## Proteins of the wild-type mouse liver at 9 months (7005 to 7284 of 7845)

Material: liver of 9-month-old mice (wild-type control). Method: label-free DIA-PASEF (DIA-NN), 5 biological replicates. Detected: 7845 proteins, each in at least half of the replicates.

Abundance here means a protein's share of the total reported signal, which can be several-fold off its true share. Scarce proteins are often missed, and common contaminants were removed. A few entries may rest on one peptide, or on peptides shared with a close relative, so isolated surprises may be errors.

7005. Cox18, Cytochrome c oxidase assembly protein COX18, mitochondrial — 1.8 ppm
7006. Slc11a2, Natural resistance-associated macrophage protein 2 — 1.8 ppm
7007. Snrk, SNF-related serine/threonine-protein kinase — 1.8 ppm
7008. Man2a2, Alpha-mannosidase 2x — 1.8 ppm
7009. Fam13a, Protein FAM13A — 1.8 ppm
7010. Jtb, Protein JTB — 1.8 ppm
7011. Ecscr, Endothelial cell-specific chemotaxis regulator — 1.8 ppm, found in 4 of 5
7012. Cdk5rap2, CDK5 regulatory subunit-associated protein 2 — 1.8 ppm, found in 3 of 5
7013. Ncam1, Neural cell adhesion molecule 1 — 1.8 ppm, found in 3 of 5
7014. Rc3h1, Roquin-1 — 1.8 ppm
7015. Stmn2, Stathmin-2 — 1.8 ppm
7016. Cd48, CD48 antigen — 1.8 ppm
7017. Stau2, Double-stranded RNA-binding protein Staufen homolog 2 — 1.8 ppm
7018. Ear6, Ear6 protein — 1.8 ppm
7019. Alyreffm2, Aly/REF export factor family member 2 — 1.8 ppm, found in 4 of 5
7020. Znf219, Zinc finger protein 219 — 1.8 ppm
7021. Ipo13, Importin-13 — 1.8 ppm
7022. Tpcn1, Two pore calcium channel protein 1 — 1.8 ppm
7023. Perm1, PGC-1 and ERR-induced regulator in muscle protein 1 — 1.8 ppm, found in 3 of 5
7024. Atg4a, Cysteine protease ATG4A — 1.8 ppm
7025. Shld2, Shieldin complex subunit 2 — 1.8 ppm
7026. R3hcc1l, Coiled-coil domain-containing protein R3HCC1L — 1.8 ppm
7027. Trim26, Tripartite motif-containing protein 26 — 1.8 ppm
7028. Tusc3, Dolichyl-diphosphooligosaccharide--protein glycosyltransferase subunit TUSC3 — 1.8 ppm, found in 4 of 5
7029. Trappc6a, Trafficking protein particle complex subunit 6A — 1.8 ppm
7030. Spty2d1, Protein SPT2 homolog — 1.8 ppm, found in 3 of 5
7031. Med26, Mediator of RNA polymerase II transcription subunit 26 — 1.8 ppm
7032. Nr2c2, Nuclear receptor subfamily 2 group C member 2 — 1.8 ppm
7033. Gemin6, Gem-associated protein 6 — 1.8 ppm, found in 4 of 5
7034. Mplkip, M-phase-specific PLK1-interacting protein — 1.8 ppm
7035. Dusp22, Dual specificity protein phosphatase 22 — 1.8 ppm
7036. Ttc33, Tetratricopeptide repeat protein 33 — 1.8 ppm
7037. Ccndbp1, Cyclin-D1-binding protein 1 — 1.8 ppm, found in 3 of 5
7038. Sec61g, Protein transport protein Sec61 subunit gamma — 1.8 ppm
7039. Eif2ak4, eIF-2-alpha kinase GCN2 — 1.8 ppm, found in 4 of 5
7040. Q3U6N9, UPF0488 protein C8orf33 homolog — 1.8 ppm, found in 4 of 5
7041. Cdc27, Cell division cycle protein 27 homolog — 1.8 ppm
7042. Itpkc, Inositol-trisphosphate 3-kinase C — 1.8 ppm, found in 4 of 5
7043. Ccdc186, Coiled-coil domain-containing protein 186 — 1.8 ppm, found in 4 of 5
7044. Abitram, Protein Abitram — 1.7 ppm
7045. Elp6, Elongator complex protein 6 — 1.7 ppm
7046. Irf6, Interferon regulatory factor 6 — 1.7 ppm
7047. Klhdc2, Kelch domain-containing protein 2 — 1.7 ppm
7048. Ptpn21, Tyrosine-protein phosphatase non-receptor type 21 — 1.7 ppm
7049. Ogfod1, Prolyl 3-hydroxylase OGFOD1 — 1.7 ppm
7050. Slc35a1, CMP-sialic acid transporter — 1.7 ppm
7051. Dlc1, Rho GTPase-activating protein 7 — 1.7 ppm
7052. Tm4sf4, Transmembrane 4 superfamily member 4 — 1.7 ppm
7053. Slc35c1, GDP-fucose transporter 1 — 1.7 ppm
7054. Elf1, ETS-related transcription factor Elf-1 — 1.7 ppm
7055. Nepro, Nucleolus and neural progenitor protein — 1.7 ppm, found in 4 of 5
7056. Ifi207, Interferon activated gene 207 — 1.7 ppm, found in 4 of 5
7057. Col4a3, Collagen alpha-3(IV) chain — 1.7 ppm, found in 3 of 5
7058. Enpp5, Ectonucleotide pyrophosphatase/phosphodiesterase family member 5 — 1.7 ppm
7059. Gga3, ADP-ribosylation factor-binding protein GGA3 — 1.7 ppm, found in 3 of 5
7060. Cxcl12, Stromal cell-derived factor 1 — 1.7 ppm
7061. Ndfip1, NEDD4 family-interacting protein 1 — 1.7 ppm
7062. Nkrf, NF-kappa-B-repressing factor — 1.7 ppm, found in 4 of 5
7063. Ppp1r14a, Protein phosphatase 1 regulatory subunit 14A — 1.7 ppm, found in 4 of 5
7064. Mogat1, 2-acylglycerol O-acyltransferase 1 — 1.7 ppm
7065. Tmem176a, Transmembrane protein 176A — 1.7 ppm
7066. Islr, Immunoglobulin superfamily containing leucine-rich repeat protein — 1.7 ppm
7067. Card6, Caspase recruitment domain family, member 6 — 1.7 ppm
7068. Mau2, MAU2 chromatid cohesion factor homolog — 1.7 ppm, found in 4 of 5
7069. Snupn, Snurportin-1 — 1.7 ppm
7070. Ppp1r3g, Protein phosphatase 1 regulatory subunit 3G — 1.7 ppm, found in 3 of 5
7071. Sh2d4a, SH2 domain-containing protein 4A — 1.7 ppm, found in 4 of 5
7072. Dhx32, Putative pre-mRNA-splicing factor ATP-dependent RNA helicase DHX32 — 1.7 ppm
7073. Nab1, NGFI-A-binding protein 1 — 1.7 ppm
7074. Smg5, Nonsense-mediated mRNA decay factor SMG5 — 1.7 ppm
7075. Gimap1, GTPase IMAP family member 1 — 1.7 ppm, found in 3 of 5
7076. Knl1, Outer kinetochore KNL1 complex subunit KNL1 — 1.7 ppm
7077. Rhd, Blood group Rh(D) polypeptide — 1.7 ppm, found in 4 of 5
7078. Rpusd4, Pseudouridylate synthase RPUSD4, mitochondrial — 1.7 ppm
7079. Smurf2, E3 ubiquitin-protein ligase SMURF2 — 1.7 ppm
7080. Acp3, Prostatic acid phosphatase — 1.7 ppm
7081. Angptl2, Angiopoietin-related protein 2 — 1.7 ppm, found in 3 of 5
7082. Mmtag2, Multiple myeloma tumor-associated protein 2 homolog — 1.7 ppm
7083. Filip1l, Filamin A-interacting protein 1-like — 1.7 ppm, found in 3 of 5
7084. Tuba8, Tubulin alpha-8 chain — 1.7 ppm, found in 3 of 5
7085. Bin3, Bridging integrator 3 — 1.7 ppm
7086. Gpx7, Glutathione peroxidase 7 — 1.7 ppm, found in 4 of 5
7087. Arhgef26, Rho guanine nucleotide exchange factor 26 — 1.7 ppm
7088. Smim14, Small integral membrane protein 14 — 1.7 ppm
7089. Ints12, Integrator complex subunit 12 — 1.7 ppm, found in 4 of 5
7090. Gpn1, GPN-loop GTPase 1 — 1.7 ppm
7091. Tle5, TLE family member 5 — 1.7 ppm
7092. Gsta5, Glutathione S-transferase — 1.7 ppm, found in 3 of 5
7093. Gimap7, GTPase, IMAP family member 7 — 1.7 ppm, found in 3 of 5
7094. Mroh5, Gm628 protein — 1.7 ppm
7095. Taf12, Transcription initiation factor TFIID subunit 12 — 1.6 ppm
7096. Abhd17a, Alpha/beta hydrolase domain-containing protein 17A — 1.6 ppm
7097. Proser2, Proline and serine-rich protein 2 — 1.6 ppm
7098. Phf14, PHD finger protein 14 — 1.6 ppm
7099. Sgce, Epsilon-sarcoglycan — 1.6 ppm, found in 4 of 5
7100. Usp38, Ubiquitin carboxyl-terminal hydrolase 38 — 1.6 ppm
7101. Rab3il1, Guanine nucleotide exchange factor for Rab-3A — 1.6 ppm, found in 3 of 5
7102. Ubash3b, Ubiquitin-associated and SH3 domain-containing protein B — 1.6 ppm, found in 3 of 5
7103. Dctn5, Dynactin subunit 5 — 1.6 ppm
7104. Gnb4, Guanine nucleotide-binding protein subunit beta-4 — 1.6 ppm
7105. St7l, Suppressor of tumorigenicity 7 protein-like — 1.6 ppm
7106. Caap1, Caspase activity and apoptosis inhibitor 1 — 1.6 ppm, found in 4 of 5
7107. Elovl1, Very long chain fatty acid elongase 1 — 1.6 ppm
7108. Thap11, THAP domain-containing protein 11 — 1.6 ppm, found in 4 of 5
7109. Dolk, Dolichol kinase — 1.6 ppm
7110. Suds3, Sin3 histone deacetylase corepressor complex component SDS3 — 1.6 ppm, found in 4 of 5
7111. Nf2, Merlin — 1.6 ppm
7112. Repin1, DNA-binding protein REPIN1 — 1.6 ppm
7113. Dennd1b, DENN domain-containing protein 1B — 1.6 ppm, found in 4 of 5
7114. Pkig, cAMP-dependent protein kinase inhibitor gamma — 1.6 ppm, found in 3 of 5
7115. Fblim1, Filamin-binding LIM protein 1 — 1.6 ppm, found in 3 of 5
7116. Rtp4, Receptor-transporting protein 4 — 1.6 ppm, found in 4 of 5
7117. Pus7l, Pseudouridylate synthase PUS7L — 1.6 ppm, found in 3 of 5
7118. Fgd6, FYVE, RhoGEF and PH domain-containing protein 6 — 1.6 ppm
7119. Gpr155, Lysosomal cholesterol signaling protein — 1.6 ppm
7120. Zfand5, AN1-type zinc finger protein 5 — 1.6 ppm, found in 4 of 5
7121. Stk17b, Serine/threonine-protein kinase 17B — 1.6 ppm, found in 3 of 5
7122. Rgp1, RAB6A-GEF complex partner protein 2 — 1.6 ppm, found in 4 of 5
7123. Glt1d1, Glycosyltransferase 1 domain-containing protein 1 — 1.6 ppm
7124. Stk11, Serine/threonine-protein kinase STK11 — 1.6 ppm
7125. Cd55, Complement decay-accelerating factor, GPI-anchored — 1.6 ppm
7126. Ercc3, General transcription and DNA repair factor IIH helicase/translocase subunit XPB — 1.6 ppm
7127. Zfp512b, Zinc finger protein 512B — 1.6 ppm
7128. 2810408A11Rik, 2810408A11Rik protein — 1.6 ppm, found in 3 of 5
7129. Rchy1, RING finger and CHY zinc finger domain-containing protein 1 — 1.6 ppm
7130. Pgcka1, PDCD10 and GCKIII kinases associated 1 — 1.6 ppm
7131. Golm2, Protein GOLM2 — 1.6 ppm, found in 4 of 5
7132. Ssbp3, Single-stranded DNA-binding protein 3 — 1.6 ppm, found in 3 of 5
7133. Slco1a6, Solute carrier organic anion transporter family member 1A6 — 1.6 ppm, found in 3 of 5
7134. Angptl6, Angiopoietin-related protein 6 — 1.6 ppm
7135. Gas2l1, GAS2-like protein 1 — 1.6 ppm
7136. Top1mt, DNA topoisomerase I, mitochondrial — 1.6 ppm
7137. Rb1, Retinoblastoma-associated protein — 1.6 ppm
7138. Msh3, DNA mismatch repair protein Msh3 — 1.6 ppm, found in 4 of 5
7139. Nfyb, Nuclear transcription factor Y subunit beta — 1.6 ppm
7140. Dmac2, Distal membrane-arm assembly complex protein 2 — 1.6 ppm
7141. Eola1, Protein EOLA1 — 1.6 ppm
7142. Selenom, Selenoprotein M — 1.6 ppm
7143. Armh3, Armadillo-like helical domain-containing protein 3 — 1.6 ppm
7144. Sft2d2, Vesicle transport protein SFT2B — 1.6 ppm
7145. Igkv3-2, Immunoglobulin kappa variable 3-2 — 1.6 ppm
7146. Hmbox1, Homeobox-containing protein 1 — 1.6 ppm, found in 3 of 5
7147. Kdm6a, Lysine-specific demethylase 6A — 1.6 ppm, found in 4 of 5
7148. Nod1, Nucleotide-binding oligomerization domain-containing protein 1 — 1.6 ppm, found in 3 of 5
7149. Narf, Nuclear prelamin A recognition factor — 1.6 ppm
7150. Dlg4, Disks large homolog 4 — 1.5 ppm, found in 4 of 5
7151. Mgme1, Mitochondrial genome maintenance exonuclease 1 — 1.5 ppm, found in 4 of 5
7152. Ednra, Endothelin-1 receptor — 1.5 ppm, found in 4 of 5
7153. Pnpla2, Patatin-like phospholipase domain-containing protein 2 — 1.5 ppm, found in 4 of 5
7154. Clec12a, C-type lectin domain family 12 member A — 1.5 ppm
7155. Ttl, Tubulin--tyrosine ligase — 1.5 ppm
7156. Arhgef15, Rho guanine nucleotide exchange factor 15 — 1.5 ppm
7157. Tob1, Protein Tob1 — 1.5 ppm
7158. Calb2, Calretinin — 1.5 ppm, found in 4 of 5
7159. Tcaf2, TRPM8 channel-associated factor 2 — 1.5 ppm, found in 4 of 5
7160. Fam120b, Constitutive coactivator of peroxisome proliferator-activated receptor gamma — 1.5 ppm
7161. Prmt6, Protein arginine N-methyltransferase 6 — 1.5 ppm
7162. Crbn, Protein cereblon — 1.5 ppm
7163. Camlg, Guided entry of tail-anchored proteins factor CAMLG — 1.5 ppm, found in 4 of 5
7164. Ccdc28a, Coiled-coil domain containing 28A — 1.5 ppm
7165. Eef1akmt2, EEF1A lysine methyltransferase 2 — 1.5 ppm
7166. Rsrp1, Arginine/serine-rich protein 1 — 1.5 ppm
7167. Naf1, H/ACA ribonucleoprotein complex non-core subunit NAF1 — 1.5 ppm
7168. Map4k2, Mitogen-activated protein kinase kinase kinase kinase 2 — 1.5 ppm, found in 4 of 5
7169. Xpa, DNA repair protein complementing XP-A cells homolog — 1.5 ppm
7170. Foxj3, Forkhead box protein J3 — 1.5 ppm
7171. Uaca, Uveal autoantigen with coiled-coil domains and ankyrin repeats — 1.5 ppm
7172. Fgd4, FYVE, RhoGEF and PH domain-containing protein 4 — 1.5 ppm, found in 4 of 5
7173. Rnf125, E3 ubiquitin-protein ligase RNF125 — 1.5 ppm
7174. Insig1, Insulin-induced gene 1 protein — 1.5 ppm
7175. Cdadc1, Cytidine and dCMP deaminase domain-containing protein 1 — 1.5 ppm, found in 4 of 5
7176. Q149G0, UPF0561 protein C2orf68 homolog — 1.5 ppm, found in 4 of 5
7177. Plch2, Phosphoinositide phospholipase C — 1.5 ppm, found in 3 of 5
7178. Dapk3, Death-associated protein kinase 3 — 1.5 ppm, found in 3 of 5
7179. Plgrkt, Plasminogen receptor (KT) — 1.5 ppm, found in 4 of 5
7180. Mb21d2, Nucleotidyltransferase MB21D2 — 1.5 ppm
7181. St3gal3, CMP-N-acetylneuraminate-beta-1,4-galactoside alpha-2,3-sialyltransferase — 1.5 ppm
7182. Plxnd1, Plexin-D1 — 1.5 ppm, found in 4 of 5
7183. Gnl3l, Guanine nucleotide-binding protein-like 3-like protein — 1.5 ppm, found in 3 of 5
7184. Nol7, U3 small nucleolar RNA-associated protein NOL7 — 1.5 ppm, found in 3 of 5
7185. Nrn1, Neuritin — 1.5 ppm
7186. Flt4, Vascular endothelial growth factor receptor 3 — 1.5 ppm
7187. Cgrrf1, Cell growth regulator with RING finger domain protein 1 — 1.5 ppm
7188. Mpg, DNA-3-methyladenine glycosylase — 1.5 ppm, found in 3 of 5
7189. Sdhaf1, Succinate dehydrogenase assembly factor 1, mitochondrial — 1.5 ppm
7190. Gtf2a2, Transcription initiation factor IIA subunit 2 — 1.5 ppm, found in 4 of 5
7191. Dcun1d4, DCN1-like protein 4 — 1.5 ppm, found in 4 of 5
7192. Mga, MAX gene-associated protein — 1.5 ppm, found in 3 of 5
7193. Dph3, Diphthamide biosynthesis protein 3 — 1.5 ppm
7194. Loxhd1, Lipoxygenase homology domain-containing protein 1 — 1.5 ppm, found in 4 of 5
7195. Cmip, C-Maf-inducing protein — 1.5 ppm
7196. Ly6e, Lymphocyte antigen 6E — 1.5 ppm
7197. LC, MAb 31C6 light chain — 1.5 ppm, found in 3 of 5
7198. Ids, Iduronate 2-sulfatase — 1.5 ppm
7199. Ccdc12, Coiled-coil domain-containing protein 12 — 1.5 ppm
7200. Jmjd7, Bifunctional peptidase and (3S)-lysyl hydroxylase Jmjd7 — 1.5 ppm
7201. Gsdme, Gasdermin-E — 1.5 ppm, found in 4 of 5
7202. Q9D937, Uncharacterized protein C11orf98 homolog — 1.5 ppm
7203. Rfx1, MHC class II regulatory factor RFX1 — 1.5 ppm, found in 3 of 5
7204. Cdk18, Cyclin-dependent kinase 18 — 1.5 ppm
7205. Tmbim1, Protein lifeguard 3 — 1.5 ppm
7206. Nbr1, Next to BRCA1 gene 1 protein — 1.5 ppm, found in 4 of 5
7207. Dhx40, Probable ATP-dependent RNA helicase DHX40 — 1.5 ppm
7208. Osbpl7, Oxysterol-binding protein — 1.5 ppm, found in 3 of 5
7209. Leng1, Leukocyte receptor cluster member 1 homolog — 1.5 ppm, found in 3 of 5
7210. Gprc5c, G-protein coupled receptor family C group 5 member C — 1.5 ppm
7211. Cln3, Battenin — 1.5 ppm
7212. Cadm3, Cell adhesion molecule 3 — 1.5 ppm, found in 4 of 5
7213. Tmem181a, Transmembrane protein 181A — 1.5 ppm, found in 4 of 5
7214. Helz, Probable helicase with zinc finger domain — 1.5 ppm, found in 3 of 5
7215. Il3ra, Interleukin-3 receptor subunit alpha — 1.5 ppm
7216. Stard3nl, STARD3 N-terminal-like protein — 1.5 ppm, found in 4 of 5
7217. Mettl14, N(6)-adenosine-methyltransferase non-catalytic subunit METTL14 — 1.5 ppm, found in 4 of 5
7218. Igkv19-93, Immunoglobulin kappa chain variable 19-93 — 1.5 ppm
7219. Cul9, Cullin-9 — 1.4 ppm
7220. Cabyr, Calcium-binding tyrosine phosphorylation-regulated protein — 1.4 ppm
7221. Neil1, Endonuclease 8-like 1 — 1.4 ppm, found in 4 of 5
7222. Pld1, Phospholipase D1 — 1.4 ppm
7223. Akap7, A-kinase anchor protein 7 isoform gamma — 1.4 ppm, found in 3 of 5
7224. Rbpj, Recombining binding protein suppressor of hairless — 1.4 ppm
7225. Aff4, AF4/FMR2 family member 4 — 1.4 ppm
7226. Bach1, Transcription regulator protein BACH1 — 1.4 ppm, found in 4 of 5
7227. Zg16, Zymogen granule membrane protein 16 — 1.4 ppm, found in 4 of 5
7228. Cela2a, Chymotrypsin-like elastase family member 2A — 1.4 ppm, found in 3 of 5
7229. Nlk, Serine/threonine-protein kinase NLK — 1.4 ppm
7230. Thap12, 52 kDa repressor of the inhibitor of the protein kinase — 1.4 ppm
7231. Znf524, Zinc finger protein 524 — 1.4 ppm
7232. Dhps, Deoxyhypusine synthase — 1.4 ppm
7233. Dnmbp, Dynamin-binding protein — 1.4 ppm
7234. Sparcl1, SPARC-like protein 1 — 1.4 ppm, found in 3 of 5
7235. Wdr24, GATOR2 complex protein WDR24 — 1.4 ppm
7236. Pip4p2, Type 2 phosphatidylinositol 4,5-bisphosphate 4-phosphatase — 1.4 ppm, found in 4 of 5
7237. Vcpkmt, Protein N-lysine methyltransferase METTL21D — 1.4 ppm, found in 4 of 5
7238. Nthl1, Endonuclease III-like protein 1 — 1.4 ppm
7239. Cdk12, Cyclin-dependent kinase 12 — 1.4 ppm
7240. Dpysl4, Dihydropyrimidinase-related protein 4 — 1.4 ppm, found in 4 of 5
7241. Gcgr, Glucagon receptor — 1.4 ppm
7242. Msl1, Male-specific lethal 1 homolog — 1.4 ppm, found in 4 of 5
7243. Arhgef37, Rho guanine nucleotide exchange factor 37 — 1.4 ppm
7244. Cystm1, Cysteine-rich and transmembrane domain-containing protein 1 — 1.4 ppm, found in 4 of 5
7245. Foxn3, Forkhead box protein N3 — 1.4 ppm, found in 3 of 5
7246. Rapgef6, Rap guanine nucleotide exchange factor (GEF) 6 — 1.4 ppm, found in 3 of 5
7247. Eif2ak3, Eukaryotic translation initiation factor 2-alpha kinase 3 — 1.4 ppm, found in 4 of 5
7248. Grpel2, GrpE protein homolog 2, mitochondrial — 1.4 ppm
7249. Slc37a2, Glucose-6-phosphate exchanger SLC37A2 — 1.4 ppm, found in 4 of 5
7250. Tuba1c, Tubulin alpha-1C chain — 1.4 ppm, found in 3 of 5
7251. Zftraf1, Zinc finger TRAF-type-containing protein 1 — 1.4 ppm
7252. Mzt2, Mitotic-spindle organizing protein 2 — 1.4 ppm, found in 4 of 5
7253. Vps37b, Vacuolar protein sorting-associated protein 37B — 1.4 ppm
7254. Prxl2c, Peroxiredoxin-like 2C — 1.4 ppm, found in 4 of 5
7255. Scoc, Short coiled-coil protein — 1.4 ppm, found in 4 of 5
7256. Cyp3a16, Cytochrome P450 3A16 — 1.4 ppm, found in 4 of 5
7257. Calcoco1, Calcium-binding and coiled-coil domain-containing protein 1 — 1.4 ppm, found in 3 of 5
7258. Ftsj1, tRNA (cytidine(32)/guanosine(34)-2'-O)-methyltransferase — 1.4 ppm
7259. Ambra1, Activating molecule in BECN1-regulated autophagy protein 1 — 1.4 ppm
7260. Myo10, Unconventional myosin-X — 1.4 ppm, found in 4 of 5
7261. Ap4b1, AP-4 complex subunit beta-1 — 1.4 ppm
7262. Golph3l, Golgi phosphoprotein 3-like — 1.4 ppm, found in 4 of 5
7263. P03977, Ig kappa chain V-III region 50S10.1 — 1.4 ppm, found in 4 of 5
7264. Irf2, Interferon regulatory factor 2 — 1.4 ppm, found in 3 of 5
7265. Adat3, Probable inactive tRNA-specific adenosine deaminase-like protein 3 — 1.4 ppm, found in 3 of 5
7266. Baz2b, Bromodomain adjacent to zinc finger domain protein 2B — 1.4 ppm, found in 3 of 5
7267. Lims2, LIM and senescent cell antigen-like-containing domain protein 2 — 1.4 ppm
7268. Cyp2s1, Cytochrome P450 2S1 — 1.4 ppm, found in 3 of 5
7269. Igkv2-109, Immunoglobulin kappa variable 2-109 — 1.4 ppm
7270. Ormdl2, ORM1-like protein 2 — 1.4 ppm
7271. Gnptg, N-acetylglucosamine-1-phosphotransferase subunit gamma — 1.4 ppm
7272. Wrap53, Telomerase Cajal body protein 1 — 1.3 ppm
7273. Tmem176b, Transmembrane protein 176B — 1.3 ppm
7274. Slc30a5, Proton-coupled zinc antiporter SLC30A5 — 1.3 ppm
7275. P3h1, Prolyl 3-hydroxylase 1 — 1.3 ppm
7276. Gvin-ps5, Interferon-induced very large GTPase 1 — 1.3 ppm, found in 4 of 5
7277. Tprn, Taperin — 1.3 ppm, found in 4 of 5
7278. Cyp4f17, Cytochrome P450, family 4, subfamily f, polypeptide 17 — 1.3 ppm
7279. Ighv14-4, Immunoglobulin heavy variable 14-4 — 1.3 ppm, found in 4 of 5
7280. Manea, Glycoprotein endo-alpha-1,2-mannosidase — 1.3 ppm, found in 3 of 5
7281. H2-T24, Histocompatibility 2, T region locus 24 — 1.3 ppm, found in 4 of 5
7282. Arnt, Aryl hydrocarbon receptor nuclear translocator — 1.3 ppm
7283. Kif16b, Kinesin-like protein KIF16B — 1.3 ppm, found in 4 of 5
7284. Ift20, Intraflagellar transport protein 20 homolog — 1.3 ppm